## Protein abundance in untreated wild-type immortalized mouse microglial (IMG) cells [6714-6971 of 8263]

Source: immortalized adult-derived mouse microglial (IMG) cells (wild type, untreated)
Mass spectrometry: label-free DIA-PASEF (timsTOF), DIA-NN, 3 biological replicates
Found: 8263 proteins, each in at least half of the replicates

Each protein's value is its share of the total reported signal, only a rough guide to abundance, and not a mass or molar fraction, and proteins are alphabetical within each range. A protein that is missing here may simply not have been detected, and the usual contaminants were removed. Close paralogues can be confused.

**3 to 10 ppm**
Abhd6 – Monoacylglycerol lipase ABHD6 [Q8R2Y0]
Accs – 1-aminocyclopropane-1-carboxylate synthase-like protein 1 [A2AIG8]
Adnp2 – Activity-dependent neuroprotector homeobox protein 2 [Q8CHC8]
Alkbh7 – Alpha-ketoglutarate-dependent dioxygenase alkB homolog 7, mitochondrial [Q9D6Z0]
Ank3 – Ankyrin-3 [G5E8K5]
Ankrd40 – Ankyrin repeat domain-containing protein 40 [Q5SUE8]
Antxr1 – Anthrax toxin receptor 1 [Q9CZ52]
Arf2 – ADP-ribosylation factor 2 [Q8BSL7]
Arhgap19 – Rho GTPase-activating protein 19 [Q8BRH3]
Arhgap21 – Rho GTPase-activating protein 21 [Q6DFV3]
Arhgap39 – Rho GTPase-activating protein 39 [P59281]
Asnsd1 – Asparagine synthetase domain-containing protein 1 [Q8BFS9]
Aste1 – Single-strand DNA endonuclease ASTE1 [Q8BIR2]
Atf6b – Cyclic AMP-dependent transcription factor ATF-6 beta [O35451]
Atg4c – Cysteine protease ATG4C [Q811C2]
Atraid – All-trans retinoic acid-induced differentiation factor [Q6PGD0]
Atxn7l3 – Ataxin-7-like protein 3 [A2AWT3]
B3galt4 – Beta-1,3-galactosyltransferase 4 [Q9Z0F0]
B4galt6 – Beta-1,4-galactosyltransferase 6 [Q9WVK5]
Bach1 – Transcription regulator protein BACH1 [P97302]
Bag4 – BAG family molecular chaperone regulator 4 [Q8CI61]
BC004004 – cDNA sequence BC004004 [A0A3Q4L309]
Bet1l – BET1-like protein [O35153]
Birc2 – Baculoviral IAP repeat-containing protein 2 [Q62210]
Bloc1s4 – Biogenesis of lysosome-related organelles complex 1 subunit 4 [Q8VED2]
Bltp1 – Bridge-like lipid transfer protein family member 1 [A2AAE1]
Brca2 – Breast cancer type 2 susceptibility protein homolog [P97929]
Bsdc1 – BSD domain-containing protein 1 [Q80Y55]
Capn15 – Calpain-15 [Q9JLG8]
Casp8ap2 – CASP8-associated protein 2 [Q9WUF3]
Cav2 – Caveolin-2 [Q9WVC3]
Cbx4 – E3 SUMO-protein ligase CBX4 [O55187]
Ccdc167 – Coiled-coil domain-containing protein 167 [Q9D162]
Cd274 – Programmed cell death 1 ligand 1 [Q9EP73]
Cd300lb – CMRF35-like molecule 7 [Q3U497]
Cdca3 – Cell division cycle-associated protein 3 [Q99M54]
Cdkn2aipnl – CDKN2AIP N-terminal-like protein [Q9D211]
Cdyl2 – Chromodomain Y-like protein 2 [Q9D5D8]
Cep44 – Centrosomal protein of 44 kDa [Q5HZK1]
Chfr – E3 ubiquitin-protein ligase CHFR [Q810L3]
Chka – Choline kinase alpha [O54804]
Chsy1 – Chondroitin sulfate synthase 1 [Q6ZQ11]
Cir1 – Corepressor interacting with RBPJ 1 [Q9DA19]
Clec10a – C-type lectin domain family 10 member A [P49300]
Cnep1r1 – Nuclear envelope phosphatase-regulatory subunit 1 [Q3UJ81]
Commd8 – COMM domain-containing protein 8 [Q9CZG3]
Cop1 – E3 ubiquitin-protein ligase COP1 [Q9R1A8]
Cpne2 – Copine-2 [P59108]
Creb5 – Cyclic AMP-responsive element-binding protein 5 [Q8K1L0]
Crtap – Cartilage-associated protein [Q9CYD3]
Crtc1 – CREB-regulated transcription coactivator 1 [Q68ED7]
Csf2rb2 – Interleukin-3 receptor class 2 subunit beta [P26954]
Dcaf10 – DDB1- and CUL4-associated factor 10 [A2AKB9]
Dctd – Deoxycytidylate deaminase [Q8K2D6]
Dctpp1 – dCTP pyrophosphatase 1 [Q9QY93]
Dda1 – DET1- and DDB1-associated protein 1 [Q9D9Z5]
Dhrs9 – Dehydrogenase/reductase SDR family member 9 [Q58NB6]
Dhx58 – ATP-dependent RNA helicase DHX58 [Q99J87]
Diablo – Diablo IAP-binding mitochondrial protein [Q9JIQ3]
Dnajc14 – DnaJ homolog subfamily C member 14 [Q921R4]
Dop1a – Protein DOP1A [Q8BL99]
Edem2 – ER degradation-enhancing alpha-mannosidase-like protein 2 [Q8BJT9]
Edrf1 – Erythroid differentiation-related factor 1 [Q6GQV7]
Efcab5 – EF-hand calcium-binding domain-containing protein 5 [A0JP43]
Emsy – BRCA2-interacting transcriptional repressor EMSY [Q8BMB0]
Epc2 – Enhancer of polycomb homolog 2 [Q8C0I4]
Epdr1 – Mammalian ependymin-related protein 1 [Q99M71]
Epha7 – Ephrin type-A receptor 7 [Q61772]
Evi5 – Ecotropic viral integration site 5 protein [P97366]
Evl – Ena/VASP-like protein [P70429]
F11r – Junctional adhesion molecule A [O88792]
Fadd – FAS-associated death domain protein [Q61160]
Fam120b – Constitutive coactivator of peroxisome proliferator-activated receptor gamma [Q6RI63]
Fam193a – Protein FAM193A [Q8CGI1]
Fam20c – Extracellular serine/threonine protein kinase FAM20C [Q5MJS3]
Fancg – Fanconi anemia group G protein homolog [Q9EQR6]
Farp2 – FERM, ARHGEF and pleckstrin domain-containing protein 2 [Q91VS8]
Fastkd3 – FAST kinase domain-containing protein 3, mitochondrial [Q8BSN9]
Fbrs – Probable fibrosin-1 [Q8R089]
Fbxl4 – F-box/LRR-repeat protein 4 [Q8BH70]
Fbxo5 – F-box only protein 5 [Q7TSG3]
Fbxw17 – F-box and WD-40 domain protein 17 [Q8CFE8]
Fem1aa – Protein fem-1 homolog A-A [Q9Z2G1]
Fez2 – Fasciculation and elongation protein zeta-2 [Q6TYB5]
Fhod3 – FH1/FH2 domain-containing protein 3 [Q76LL6]
Fkbp1b – Peptidyl-prolyl cis-trans isomerase FKBP1B [Q9Z2I2]
Foxo3 – Forkhead box protein O3 [Q9WVH4]
Frmd4b – FERM domain-containing protein 4B [Q920B0]
Fzd7 – Frizzled-7 [Q61090]
Galnt10 – Polypeptide N-acetylgalactosaminyltransferase 10 [Q6P9S7]
Galnt4 – Polypeptide N-acetylgalactosaminyltransferase 4 [O08832]
Gbp1 – Guanylate-binding protein 1 [Q01514]
Gbp2 – Guanylate-binding protein 2 [Q9Z0E6]
Gdpgp1 – GDP-D-glucose phosphorylase 1 [Q3TLS3]
Ggps1 – Geranylgeranyl pyrophosphate synthase [Q9WTN0]
Gm29394 – Predicted gene 29394 [H3BIW7]
Gng12 – Guanine nucleotide-binding protein G(I)/G(S)/G(O) subunit gamma-12 [Q9DAS9]
Gpatch2 – G patch domain-containing protein 2 [Q7TQC7]
Haus7 – HAUS augmin-like complex subunit 7 [Q8BKT8]
Hint3 – Adenosine 5'-monophosphoramidase HINT3 [Q9CPS6]
Hycc2 – Hyccin 2 [Q8C729]
Icoslg – ICOS ligand [Q9JHJ8]
Ifi205a – Interferon-activable protein 205-A [Q8CGE8]
Ifngr1 – Interferon gamma receptor 1 [P15261]
Ift122 – Intraflagellar transport protein 122 homolog [Q6NWV3]
Ift25 – Intraflagellar transport protein 25 homolog [Q9D6H2]
Ino80d – INO80 complex subunit D [Q66JY2]
Ino80e – INO80 complex subunit E [D3Z3H0]
Iqcb1 – IQ calmodulin-binding motif-containing protein 1 [Q8BP00]
Irak1 – Interleukin-1 receptor-associated kinase 1 [Q62406]
Ism1 – Isthmin-1 [A2ATD1]
Itfg2 – KICSTOR complex protein ITFG2 [Q91WI7]
Jmjd4 – 2-oxoglutarate and iron-dependent oxygenase JMJD4 [Q8BFT6]
Junb – Transcription factor JunB [P09450]
Kctd5 – BTB/POZ domain-containing protein KCTD5 [Q8VC57]
Kmt2a – Histone-lysine N-methyltransferase 2A [P55200]
Krit1 – Krev interaction trapped protein 1 [Q6S5J6]
Kyat1 – Kynurenine--oxoglutarate transaminase 1 [Q8BTY1]
Lin37 – Protein lin-37 homolog [Q9D8N6]
Lrg1 – Leucine-rich HEV glycoprotein [Q91XL1]
Ly96 – Lymphocyte antigen 96 [Q9JHF9]
Lysmd2 – LysM and putative peptidoglycan-binding domain-containing protein 2 [Q9D7V2]
Map3k15 – Mitogen-activated protein kinase kinase kinase 15 [A2AQW0]
Mapda – N6-Methyl-AMP deaminase [Q80SY6]
Marchf6 – E3 ubiquitin-protein ligase MARCHF6 [Q6ZQ89]
Mbip – MAP3K12-binding inhibitory protein 1 [Q99LQ1]
Mcub – Calcium uniporter regulatory subunit MCUb, mitochondrial [Q810S1]
Med19 – Mediator of RNA polymerase II transcription subunit 19 [Q8C1S0]
Mef2c – Myocyte-specific enhancer factor 2C [Q8CFN5]
Mgrn1 – E3 ubiquitin-protein ligase MGRN1 [Q9D074]
Miga2 – Mitoguardin 2 [Q8BK03]
Mllt3 – Protein AF-9 [A2AM29]
Mon1b – Vacuolar fusion protein MON1 homolog B [Q8BMQ8]
Mospd2 – Motile sperm domain-containing protein 2 [Q9CWP6]
Mpg – DNA-3-methyladenine glycosylase [Q04841]
Mpv17 – Mitochondrial inner membrane protein Mpv17 [P19258]
Mrgbp – MRG/MORF4L-binding protein [Q9DAT2]
Mrm1 – rRNA methyltransferase 1, mitochondrial [Q99J25]
Msantd2 – Myb/SANT-like DNA-binding domain-containing protein 2 [Q6NZR2]
Mterf4 – Transcription termination factor 4, mitochondrial [Q8BVN4]
Mtf1 – Metal regulatory transcription factor 1 [Q07243]
Mtfr1 – Mitochondrial fission regulator 1 [Q99MB2]
Mthfr – Methylenetetrahydrofolate reductase (NADPH) [Q9WU20]
Mtrfr – Mitochondrial translation release factor in rescue [Q80VP5]
Mynn – Myoneurin [Q99MD8]
Myo10 – Unconventional myosin-X [F8VQB6]
Mzt2 – Mitotic-spindle organizing protein 2 [Q9CQ25]
Naa38 – N-alpha-acetyltransferase 38, NatC auxiliary subunit [Q9D2U5]
Nabp1 – SOSS complex subunit B2 [Q8BGW5]
Nckap5l – Nck-associated protein 5-like [Q6GQX2]
Ndufaf4 – NADH dehydrogenase [ubiquinone] 1 alpha subcomplex assembly factor 4 [Q9D1H6]
Niban1 – Protein Niban 1 [Q3UW53]
Nsd1 – Histone-lysine N-methyltransferase, H3 lysine-36 specific [O88491]
Nus1 – Dehydrodolichyl diphosphate synthase complex subunit Nus1 [Q99LJ8]
Ogg1 – N-glycosylase/DNA lyase [O08760]
Pafah1b3 – Platelet-activating factor acetylhydrolase IB subunit alpha1 [Q61205]
Pagr1a – PAXIP1-associated glutamate-rich protein 1A [Q99L02]
Pank1 – Pantothenate kinase 1 [Q8K4K6]
Papss2 – Bifunctional 3'-phosphoadenosine 5'-phosphosulfate synthase 2 [O88428]
Pcdh7 – Protocadherin 7 [A0A0A6YY83]
Pcdhb16 – Protocadherin beta 16 [Q91Y03]
Pcnx3 – Pecanex-like protein 3 [Q8VI59]
Pde4dip – Myomegalin [Q80YT7]
Pde8a – High affinity cAMP-specific and IBMX-insensitive 3',5'-cyclic phosphodiesterase 8A [O88502]
Per1 – Period circadian protein homolog 1 [O35973]
Phospho2 – Pyridoxal phosphate phosphatase PHOSPHO2 [Q9D9M5]
Pik3ca – Phosphatidylinositol 4,5-bisphosphate 3-kinase catalytic subunit alpha isoform [P42337]
Pimreg – Protein PIMREG [Q8BFY7]
Pla2g6 – 85/88 kDa calcium-independent phospholipase A2 [P97819]
Plpp2 – Phospholipid phosphatase 2 [Q9DAX2]
Polr2l – DNA-directed RNA polymerases I, II, and III subunit RPABC5 [P62876]
Pomk – Protein O-mannose kinase [Q3TUA9]
Ppm1d – Protein phosphatase 1D [Q9QZ67]
Ppp1r12c – Protein phosphatase 1 regulatory subunit 12C [Q3UMT1]
Ppp1r37 – Protein phosphatase 1 regulatory subunit 37 [Q8BKR5]
Ppp2r3d – Serine/threonine-protein phosphatase 2A regulatory subunit B'' subunit delta [Q9Z176]
Prelid3b – PRELI domain containing protein 3B [Q9CYY7]
Prkab2 – 5'-AMP-activated protein kinase subunit beta-2 [Q6PAM0]
Prpf18 – Pre-mRNA-splicing factor 18 [Q8BM39]
Prr14 – Proline-rich protein 14 [Q7TPN9]
Psrc1 – Proline/serine-rich coiled-coil protein 1 [Q9D0P7]
Pwwp3a – PWWP domain-containing DNA repair factor 3A [Q6DID5]
Q80WR5 – UPF0688 protein C1orf174 homolog
Q8C708 – Transmembrane protein C16orf54 homolog
Q9CR55 – UPF0547 protein C16orf87 homolog
Rab3a – Ras-related protein Rab-3A [P63011]
Rassf3 – Ras association domain-containing protein 3 [Q99P51]
Rbm4 – RNA-binding protein 4 [Q8C7Q4]
Rcn1 – Reticulocalbin-1 [Q05186]
Rev1 – DNA repair protein REV1 [Q920Q2]
Rft1 – Man(5)GlcNAc(2)-PP-dolichol translocation protein RFT1 [Q8C3B8]
Rfx5 – DNA-binding protein Rfx5 [Q9JL61]
Rgs4 – Regulator of G-protein signaling 4 [Q5D078]
Rit1 – GTP-binding protein Rit1 [P70426]
Rnf146 – E3 ubiquitin-protein ligase RNF146 [Q9CZW6]
Rnf181 – E3 ubiquitin-protein ligase RNF181 [Q9CY62]
Rnf220 – E3 ubiquitin-protein ligase Rnf220 [Q6PDX6]
Rspry1 – RING finger and SPRY domain-containing protein 1 [Q8BVR6]
S100a1 – Protein S100-A1 [P56565]
S100a13 – Protein S100-A13 [P97352]
Samd1 – Sterile alpha motif domain-containing protein 1 [D3YXK1]
Sesn1 – Sestrin-1 [P58006]
Sesn2 – Sestrin-2 [P58043]
Sfmbt1 – Scm-like with four MBT domains protein 1 [Q9JMD1]
Sipa1l3 – Signal-induced proliferation-associated 1-like protein 3 [G3X9J0]
Slc15a3 – Solute carrier family 15 member 3 [Q8BPX9]
Slc25a26 – Mitochondrial S-adenosylmethionine carrier protein [Q5U680]
Slc25a36 – Solute carrier family 25 member 36 [Q922G0]
Slc45a4 – Solute carrier family 45 member 4 [Q0P5V9]
Smad1 – Mothers against decapentaplegic homolog 1 [P70340]
Snrk – SNF-related serine/threonine-protein kinase [Q8VDU5]
Socs6 – Suppressor of cytokine signaling 6 [Q9JLY0]
Srebf1 – Sterol regulatory element-binding protein 1 [Q9WTN3]
St7 – Suppressor of tumorigenicity 7 protein [Q99M96]
Tada2b – Transcriptional adapter [D3Z4Z0]
Taf1a – TATA box-binding protein-associated factor RNA polymerase I subunit A [P97357]
Taf3 – Transcription initiation factor TFIID subunit 3 [Q5HZG4]
Taf4b – Transcription initiation factor TFIID subunit 4B [G5E8Z2]
Tanc2 – Protein TANC2 [A2A690]
Tcf20 – Transcription factor 20 [Q9EPQ8]
Tedc2 – Tubulin epsilon and delta complex protein 2 [Q6GQV0]
Tex2 – Testis-expressed protein 2 [Q6ZPJ0]
Tfcp2 – Alpha-globin transcription factor CP2 [Q9ERA0]
Tlr9 – Toll-like receptor 9 [Q9EQU3]
Tmem201 – Transmembrane protein 201 [A2A8U2]
Tmem256 – Transmembrane protein 256 [Q5F285]
Tmod1 – Tropomodulin-1 [P49813]
Tnip1 – TNFAIP3-interacting protein 1 [Q9WUU8]
Tob2 – Protein Tob2 [Q9JM55]
Triap1 – TP53-regulated inhibitor of apoptosis 1 [Q9D8Z2]
Trim12c – Tripartite motif-containing 12C [D3Z3L3]
Trim44 – Tripartite motif-containing protein 44 [Q9QXA7]
Trnau1ap – tRNA selenocysteine 1-associated protein 1 [Q80VC6]
Tsc1 – Hamartin [Q9EP53]
Tsku – Tsukushi [Q8CBR6]
Tstd2 – Thiosulfate sulfurtransferase/rhodanese-like domain-containing protein 2 [Q3U269]
Ttyh3 – Protein tweety homolog 3 [Q6P5F7]
Ubn2 – Ubinuclein-2 [Q80WC1]
Ugt1a6b – UDP-glucuronosyltransferase [K9J7B2]
Usp20 – Ubiquitin carboxyl-terminal hydrolase 20 [Q8C6M1]
Wdr20 – WD repeat-containing protein 20 [Q9D5R2]
Wdtc1 – WD and tetratricopeptide repeats protein 1 [Q80ZK9]
Whr1 – Winged helix repair factor 1 [Q9JHN8]
Wrn – Bifunctional 3'-5' exonuclease/ATP-dependent helicase WRN [O09053]
Wwp1 – NEDD4-like E3 ubiquitin-protein ligase WWP1 [Q8BZZ3]
Xpa – DNA repair protein complementing XP-A cells homolog [Q64267]
Zbed3 – Zinc finger BED domain-containing protein 3 [Q9D0L1]
Zcchc2 – Zinc finger CCHC domain-containing protein 2 [Q69ZB8]
Zdhhc9 – Palmitoyltransferase ZDHHC9 [P59268]
Zfand2b – AN1-type zinc finger protein 2B [Q91X58]
Zfp930 – Zinc finger protein 930 [A0A1D5RM15]
Zfp953 – Zinc finger protein 953 [Q3UPV7]
Zfyve21 – Zinc finger FYVE domain-containing protein 21 [Q8VCM3]
Znf131 – Zinc finger protein 131 [Q8K3J5]
Znf428 – Zinc finger protein 428 [Q8C1M2]
Znf524 – Zinc finger protein 524 [Q9D0B1]
Znf740 – Zinc finger protein 740 [Q6NZQ6]
Znrf1 – E3 ubiquitin-protein ligase ZNRF1 [Q91V17]